Title: SAPK1 (Serine/threonine-protein kinase SAPK1), Oryza sativa

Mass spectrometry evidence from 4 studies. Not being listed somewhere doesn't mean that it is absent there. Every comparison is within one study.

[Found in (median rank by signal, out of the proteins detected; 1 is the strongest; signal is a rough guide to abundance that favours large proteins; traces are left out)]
- leaf — #2800 of 7000 (2 studies, 1800 to 3700)
- seedling — #2700 of 4200 (1 study)

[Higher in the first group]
- 150 mM NaCl (12 h) vs untreated [leaves of two-week-old hydroponically grown rice plants]: 4.6x (n=3)